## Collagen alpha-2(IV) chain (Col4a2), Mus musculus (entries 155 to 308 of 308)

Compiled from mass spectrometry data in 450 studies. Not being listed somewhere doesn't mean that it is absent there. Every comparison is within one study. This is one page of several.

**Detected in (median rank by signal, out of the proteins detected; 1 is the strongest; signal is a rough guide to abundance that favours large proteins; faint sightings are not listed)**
* muscle stem cells	no. 3400 of 5900 (2 studies, 2100 to 4600)
* brain endothelial cells	no. 3600 of 6400 (2 studies, 3500 to 3700)
* E0771 cells	no. 3600 of 6000 (1 study)
* C2C12 myotubes	no. 3500 of 5400 (2 studies, 2500 to 4500)
* forearm bone	no. 3800 of 6400 (1 study)
* lung adenocarcinoma cells	no. 3600 of 5500 (1 study)
* CD4+ T cells	no. 4200 of 7400 (3 studies, 460 to 4800)
* embryonic stem cells	no. 3700 of 5800 (4 studies, 960 to 5500)
* diaphragm	no. 4000 of 6100 (1 study)
* preosteoclasts	no. 3900 of 5600 (1 study)
* splenic red pulp macrophages	no. 4200 of 6400 (1 study)
* astrocytes	no. 4300 of 6200 (1 study)
* CD8+ T cells	no. 4900 of 7700 (1 study)
* mammary xenograft tumor (Homo sapiens with Mus musculus)	no. 5300 of 8100 (1 study)

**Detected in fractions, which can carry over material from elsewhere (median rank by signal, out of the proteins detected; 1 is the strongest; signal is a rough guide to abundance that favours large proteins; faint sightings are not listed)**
* dermal microvascular endothelial cells, extracellular vesicles	no. 15 of 3300 (1 study)
* liver, extracellular matrix	no. 14 of 2800 (1 study)
* 3T3-J2 fibroblasts, culture medium	no. 13 of 1100 (1 study)
* pancreas, extracellular matrix	no. 6 of 200 (1 study)
* pancreas, extracellular matrix-enriched fraction	no. 18 of 1200 (1 study)
* brain endothelial cells, culture medium	no. 39 of 2000 (1 study)
* HEp3 xenograft tumor, extracellular matrix (Homo sapiens with Mus musculus)	no. 18 of 180 (1 study)
* Matrigel, extracellular matrix	no. 29 of 460 (1 study)
* embryonic fibroblasts, culture medium	no. 77 of 2300 (2 studies, 72 to 82)
* dermal fibroblasts, culture medium	no. 40 of 510 (3 studies, 17 to 70)
* pancreatic ductal adenocarcinoma cells, integrin adhesion complexes	no. 38 of 420 (1 study)
* fibroblasts, culture medium	no. 84 of 1900 (2 studies, 13 to 160)
* lung, nuclear extract	no. 170 of 7400 (1 study)
* lens, cytoskeleton	no. 28 of 200 (1 study)
* placenta, extracellular vesicles	no. 73 of 1200 (1 study)
* kidney, decellularized extracellular matrix	no. 24 of 110 (1 study)
* reprogrammed hepatocytes, culture medium	no. 95 of 1700 (1 study)
* liver, decellularized extracellular matrix	no. 22 of 87 (1 study)
* heart, decellularized extracellular matrix	no. 130 of 2600 (1 study)
* astrocytes, culture medium	no. 150 of 3400 (1 study)
* tail tendon, high salt/SDS extract	no. 100 of 1100 (1 study)
* Engelbreth-Holm-Swarm sarcoma, extracellular matrix	no. 130 of 1600 (1 study)
* brain endothelial cells, extracellular vesicles	no. 340 of 4900 (1 study)
* 4T1 cells, microvesicles	no. 110 of 460 (1 study)
* C2C12 cells, extracellular vesicles	no. 120 of 540 (1 study)
* SCLC cells, extracellular vesicles	no. 250 of 2300 (1 study)
* prostate dorsolateral lobe, extracellular matrix	no. 200 of 1200 (1 study)
* gonadal white adipocytes, culture medium	no. 490 of 6900 (1 study)
* pancreatic cancer cells, culture medium	no. 430 of 2800 (1 study)
* C2C12 myotubes, culture medium	no. 290 of 1200 (1 study)
* skeletal muscle, insoluble fraction	no. 430 of 1800 (1 study)
* kidney, nuclear extract	no. 940 of 7200 (1 study)
* spinal cord, insoluble fraction	no. 690 of 3800 (1 study)
* lung, integral membranes	no. 530 of 2200 (1 study)
* iKras PDAC cells, RNA-bound proteins (OOPS interface)	no. 530 of 2200 (1 study)
* MC3T3-E1 cells, matrix vesicles	no. 480 of 1600 (1 study)
* lung, insoluble fraction	no. 550 of 2000 (1 study)
* brown adipose tissue, mitochondria	no. 820 of 4300 (1 study)
* bone marrow neutrophils, neutrophil extracellular traps (Mus musculus with SFTS virus)	no. 820 of 4200 (1 study)
* heart, mitochondria	no. 800 of 3000 (1 study)
* lung, extracellular vesicles	no. 770 of 2600 (1 study)
* brown adipocytes, mitochondria	no. 850 of 3200 (1 study)
* pancreas, soluble fraction	no. 950 of 4000 (1 study)
* bone marrow, membranes	no. 1700 of 8900 (1 study)
* small intestinal epithelial cells, membranes	no. 1400 of 6400 (1 study)
* brain and spinal cord, myelin	no. 1200 of 4400 (1 study)
* liver, nuclear extract	no. 1700 of 6500 (1 study)

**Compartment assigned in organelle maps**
* plasma membrane	liver

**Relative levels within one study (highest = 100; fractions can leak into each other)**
* mesangial cells 100, podocytes 34, glomerular endothelial cells 31
* kidney 100, liver 33, brain 27
* intestinal smooth muscle 100, intestinal villus 33, intestinal crypt (Paneth cell-enriched) 14
* blastocyst 100, MII oocytes 77, 8-cell embryo 48, morula 41, down to late 1-cell embryo 29
* kidney 100, liver 43, brain 37
* lung 100, subcutaneous white adipose tissue 33, heart 30, gonadal adipose tissue 28, down to bone marrow 1
* dorsal root ganglion 100, sciatic nerve 84, dorsal spinal cord 11, paw skin 11
* fractions of 4T1 cells: motile vesicles 100, large extracellular vesicles 43, small extracellular vesicles 22, blebbisomes 8, down to 2800 g pellet 7

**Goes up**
* low-quality vs standard-quality feeder layer, medium at 16 h [conditioned medium of lethally irradiated mouse 3T3-J2 fibroblast feeder cells]: 1.6× (n=3)
* day 17 vs day 11 [amniotic fluid of mouse fetuses]: 5.1× (n=3)
* mTOR inhibitor (5 days) vs normal E4.5 [single pre-implantation mouse embryos]: 1.5× (n=4)
* Compound 27 Elovl1 inhibitor (5 days) vs vehicle [cytoplasmic fraction of bone marrow cells from INR leukemic mice co-cultured with bone marrow endothelial cells]: 2.5× (n=3)
* Compound 27 Elovl1 inhibitor (7 days) vs vehicle [membrane fraction of bone marrow cells from INR leukemic mice co-cultured with bone marrow endothelial cells]: 2.7× (n=3)
* mannose receptor knockout vs wild type, unchallenged [bronchoalveolar lavage fluid of mice]: 3.6×
* high-fat diet vs normal chow diet [interscapular brown adipose tissue of mice]: 1.4× (n=4)
* T-cadherin siRNA vs control siRNA [C2C12 mouse myotubes]: 1.5× (n=4)
* AICAR (0.5 mM, 6 h) vs untreated [conditioned serum-free medium of differentiated C2C12 myotubes]: 1.9× (n=5)
* neonatal vs normal-hearing adult [cochleae of male BALB/c mice vs cochleae of adult male BALB/c mice]: quantified only in Neonate (n=3)
* treated vs untreated [distal colon of mice]: 3.3× (n=8)
* CYLD-deficient vs wild-type, day 3 of reprogramming [mouse embryonic fibroblasts and early iPSC colonies during reprogramming with Yamanaka factors]: 2.2× (n=3)
* CYLD-deficient vs wild-type, day 4 of reprogramming [mouse embryonic fibroblasts and early iPSC colonies during reprogramming with Yamanaka factors]: 1.8× (n=3)
* 0.3 µM remdesivir plus 6 µM ivermectin vs infected DMSO control [mouse H2.35 liver epithelial cells]: 55× (n=3)
* remdesivir plus ivermectin vs 0.3 µM remdesivir alone, both infected [mouse H2.35 liver epithelial cells]: 17× (n=3)
* remdesivir plus ivermectin vs 6 µM ivermectin alone, both infected [mouse H2.35 liver epithelial cells]: 5.7× (n=3)
* Bud23 knockout (Mck-Cre) vs Cre-negative littermate control [hearts of 26-day-old Bud23 fl/fl mice]: 1.7× (n=3)
* Rbm20-R636Q homozygous (DCM) vs wild type, both given PBS [hearts of mice]: 1.3× (n=4)
* unilateral ureteral obstruction vs sham operation [kidney of adult mice]: 2.5× (n=5)
* SEKI melanoma xenograft cachexia vs tumour-free controls, females [liver of BALB/c nude mice]: 1.4× (n=2)
* MYC-driven hepatocellular carcinoma (MYC on) vs normal liver (MYC off) [liver of LAP-tTA/tetO-MYC mice]: 7.6× (n=9)
* liver-specific Lonp1 knockout vs wild type [liver of mice]: 1.8× (n=3)
* high-fat diet vs low-fat diet [liver of mice]: 2.5× (n=5)
* bleomycin-induced fibrosis at day 28 vs healthy day 0 [lung tissue of mice]: 1.8× (n=4)
* bleomycin (21 days) vs PBS, in wild type [lung of adult C57BL/6J mice]: 1.4× (n=3)
* osmotic stress (sucrose 450 mosm/L, 24 h) vs control medium, both mock transfected [mouse embryonic fibroblast (MEF) cells]: 2.2× (n=5)
* bafilomycin A1 vs mock [MutuDC dendritic cell line from mouse]: 3.5× (n=3)
* Erk1 R84H vs wild-type Erk1, day 3 [NIH3T3 mouse fibroblast stable clones expressing human Erk1]: 1.8× (n=3)
* cerulein-induced acute pancreatitis vs sham [pancreas of mice]: 2.1× (n=6)
* doxycycline-induced ERG expression vs untreated [secreted proteins in conditioned medium of mouse prostate organoids carrying a doxycycline-inducible ERG vector]: quantified only in ERG doxycycline (n=4)
* round spermatids vs late diplotene spermatocytes [sorted male germ cells from mouse testis]: 2× (n=3)
* homozygous R349P desmin knock-in vs wild type, type I fibers [laser-microdissected type I fibers of soleus and tibialis anterior muscle from mice]: 3.1× (n=3)
* homozygous R349P desmin knock-in vs wild type, type IIa fibers [laser-microdissected type IIa fibers of soleus and tibialis anterior muscle from mice]: 3× (n=3)
* old vs young [back skin of mice]: 1.7× (n=4)
* imiquimod with vehicle gel vs vehicle gel only [back skin of adult mice]: 2.4× (n=6)
* zygotene vs leptotene spermatocytes [sorted male germ cells from mouse testis]: 1.9× (n=3)
* early pachytene vs zygotene spermatocytes [sorted male germ cells from mouse testis]: 1.5× (n=3)
* oim/oim vs wild type, C57BL/6J background [tail tendon of 18-week-old female C57BL/6J mice, high-salt and SDS extract fraction]: 5.9× (n=3)

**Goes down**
* trametinib plus nintedanib (3 days) vs untreated [secreted proteins in concentrated culture supernatant of mouse 9091 pancreatic cancer cells]: 3.8× (n=3)
* LPS (48 h) vs unchallenged, mannose receptor knockout mice [bronchoalveolar lavage fluid of mice]: 2.3×
* DSS-induced colitis vs healthy control [colon of adult C57BL/6 mice]: 1.5× (n=2)
* DSS colitis day 80 vs healthy [decellularized extracellular matrix of colon from mice]: 1.5× (n=5)
* oxaliplatin (25 uM, 48 h) vs vehicle [cultured dorsal root ganglion explants of adult wild-type mice]: 1.7× (n=4)
* 8 weeks high-fat diet vs 8 weeks regular chow [epididymal visceral white adipose tissue of mice]: 2.3× (n=5)
* 4 weeks high-fat diet then 4 weeks chow vs 8 weeks regular chow [epididymal visceral white adipose tissue of mice]: 1.8× (n=5)
* medium from Atg7 knockout adipocytes vs medium from wild type adipocytes, both on high-fat diet [medium conditioned for 24 h by gonadal white adipose tissue adipocytes from high-fat-diet-fed mice]: 2.3× (n=4)
* 4 weeks vs 1 week of age [kidney of C57BL/6J mice]: 4.1× (n=10)
* low arginine vs normal arginine medium, both with DMSO [mouse MBEC4 brain microvascular endothelial cells]: 1.7× (n=3)
* low arginine vs normal arginine medium, both with GCN2iB [mouse MBEC4 brain microvascular endothelial cells]: 1.6× (n=3)
* 14-week-old vs 4-week-old females [paw skin (dermis and epidermis) of C57BL/6J mice]: 1.9× (n=4)
* 24 h 2D culture of primary hepatocytes vs whole liver [primary hepatocytes isolated from liver of adult male C57BL/6NTac mice and 2D-cultured vs liver of adult male C57BL/6NTac mice]: quantified only in Liver (n=8)
* spared nerve injury vs sham surgery, 14 days after [sciatic nerve of 4-week-old male mice]: 2.1× (n=6)
* zileuton vs vehicle gel, both with imiquimod [back skin of adult mice]: 2.6× (n=6)
* anti-IL-17RA antibody vs vehicle gel, both with imiquimod [back skin of adult mice]: 3× (n=6)
* cold (5 °C) vs thermoneutral (30 °C), 3 weeks [subcutaneous white adipose tissue of male C57BL/6J mice]: 1.7× (n=5)

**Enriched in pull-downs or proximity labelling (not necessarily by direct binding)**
* photosensitizer compound 2 vs control compound [cerebellum homogenates of 5-week-old mice]: 5.9× (n=3)
* microcystin-LR beads vs empty beads, double knockout cells [microcystin-LR bead pull-downs from mouse embryonic fibroblasts]: 3.1× (n=3)
* TurboID pull-down vs general negative control [TurboID streptavidin pull-downs from mouse embryonic fibroblast cells]: 3.8× (n=5)
* ECM enrichment vs non-enriched lysate [lung tissue of mice]: 2.7× (n=6, technical repeats)
* biotin added vs no biotin, after yeast cell uptake [streptavidin pull-downs from mouse MuTuDC dendritic cells expressing TurboID-IRAP]: 33× (n=4)
* PSD-targeted TurboID vs cytoplasmic TurboID [streptavidin pull-downs from somatosensory cortex of Sim1-Cre mice (layer 5 PT neurons)]: 3.3× (n=3)
* APEX2 labeling vs APEX2-negative control [streptavidin pull-downs from striatum of adult mice with APEX2 expressed in dopaminergic neurons]: 9.1× (n=4)

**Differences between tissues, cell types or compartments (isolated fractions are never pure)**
* MoVes vs small EVs [extracellular vesicles from mouse 4T1 breast cancer cells]: 5.2× higher (n=3)
* MoVes vs large EVs [extracellular vesicles from mouse 4T1 breast cancer cells]: 2× higher (n=3)
* brain capillary fraction vs whole brain lysate [Mus musculus]: 41× higher (n=4)
* dorsal spinal cord vs dorsal root ganglia [Mus musculus]: 9.2× lower (n=6)
* crypt region (Paneth cell-enriched) vs smooth muscle [laser-capture microdissected regions of mouse small intestine]: 7× lower (n=3)
* kidney vs brain [Mus musculus]: 3.7× higher (n=2)
* kidney vs brain [Mus musculus]: 2.6× higher (n=2)
* kidney vs liver, ZT4 [Mus musculus nuclear extract]: 2.2× higher (n=3)
* kidney vs liver, ZT7 [Mus musculus nuclear extract]: 5.5× higher (n=3)
* abscess vs cortex, 4 days post infection [Mus musculus]: 3.4× lower (n=3)
* abscess vs cortex, 10 days post infection [Mus musculus]: 6× lower (n=2)
* lung vs liver, ZT7 [Mus musculus nuclear extract]: 6.1× higher (n=3)
* lung vs liver, ZT10 [Mus musculus nuclear extract]: 31× higher (n=3)
* mesangial cells vs endothelial cells [Mus musculus]: 3.2× higher (n=5)
* nucleus vs cytosol [mouse neural stem cells]: 1.6× higher (n=4)
* epithelial cell-enriched fraction vs whole jejunum tissue [Mus musculus]: 3.6× lower (n=9)

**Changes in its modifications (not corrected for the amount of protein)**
* S1470 phosphorylation (P08122): dexamethasone vs untreated, both insulin-stimulated [mouse 3T3-L1 adipocytes differentiated in culture]: 1.7× higher (n=4)
* S1470 phosphorylation (P08122): dexamethasone vs untreated, both unstimulated [mouse 3T3-L1 adipocytes differentiated in culture]: 1.8× higher (n=4)
* S1470 phosphorylation (P08122): long-acting glucagon analogue vs vehicle, chow diet [liver of mice]: 2× lower (n=4)
* S890 phosphorylation (P08122): HBSS starvation (1 h) vs fed DMEM, in ULK1-re-expressing cells [ULK1/ULK2 double knockout mouse embryonic fibroblasts]: 9.3× lower (n=5)
* T263 O-GalNAc glycosylation (P08122): Galnt3 knockout vs wild type [submandibular gland of six-month-old female mice]: 1.3× higher (n=2)
* T263 O-GalNAc glycosylation (P08122): Galnt3 knockout vs wild type [submandibular gland of six-month-old male mice]: 1.4× lower (n=2)